Bos taurus MICOS10 MICOS complex subunit MIC10 [A0A3Q1LSN3]

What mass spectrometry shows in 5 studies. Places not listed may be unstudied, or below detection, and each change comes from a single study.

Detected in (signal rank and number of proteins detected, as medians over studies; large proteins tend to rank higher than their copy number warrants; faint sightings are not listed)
sperm  rank 910 of 1700 (3 studies, 150 to 920)
kidney  rank 3500 of 5200 (1 study)

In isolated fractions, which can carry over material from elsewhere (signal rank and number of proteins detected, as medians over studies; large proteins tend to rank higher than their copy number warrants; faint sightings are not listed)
heart, mitochondria  rank 97 of 3500 (1 study)